Morphine (100 µM, 48 h) versus untreated primary human brain microvascular endothelial cells

Primary human brain microvascular endothelial cells, the cells lining brain capillaries, were treated with morphine for 48 hours in serum-free medium, with medium and drug refreshed daily. Controls received water. Morphine is an opioid agonist acting mainly on the μ-opioid receptor, and the study looked at oxidative-stress responses in the blood–brain barrier.

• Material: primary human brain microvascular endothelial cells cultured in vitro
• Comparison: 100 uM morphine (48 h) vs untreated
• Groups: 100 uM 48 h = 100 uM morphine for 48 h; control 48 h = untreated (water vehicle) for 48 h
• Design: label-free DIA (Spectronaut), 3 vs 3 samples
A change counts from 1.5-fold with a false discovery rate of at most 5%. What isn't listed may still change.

Of 3809 proteins tested, 1 was higher and 7 lower in “100 uM 48 h” than in “control 48 h”.

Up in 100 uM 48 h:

| symbol | accession | protein | factor | q |
| --- | --- | --- | --- | --- |
| HMOX1 | P09601 | Heme oxygenase 1 | 3.9× | 0.02 |

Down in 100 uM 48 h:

| gene | protein id | name | factor | q |
| --- | --- | --- | --- | --- |
| NIFK | Q9BYG3 | MKI67 FHA domain-interacting nucleolar phosphoprotein | 31× | 0.05 |
| DCUN1D5 | Q9BTE7 | DCN1-like protein 5 | 9.5× | 0.01 |
| FDFT1 | P37268 | Squalene synthase | 4.6× | 0.02 |
| CYP51A1 | Q16850 | Lanosterol 14-alpha demethylase | 4.2× | 0.01 |
| IRF3 | Q14653 | Interferon regulatory factor 3 | 4.1× | 0.04 |
| EIF3H | O15372 | Eukaryotic translation initiation factor 3 subunit H | 3.4× | 0.02 |
| HMGCS1 | Q01581 | Hydroxymethylglutaryl-CoA synthase, cytoplasmic | 2.7× | 0.03 |

Heme oxygenase 1, an Nrf2-driven antioxidant enzyme, increases. Several cholesterol biosynthesis enzymes decrease together: HMG-CoA synthase 1, squalene synthase and lanosterol 14-alpha demethylase. Fold changes for low-abundance proteins such as NIFK and DCUN1D5 may be less precise than their size suggests.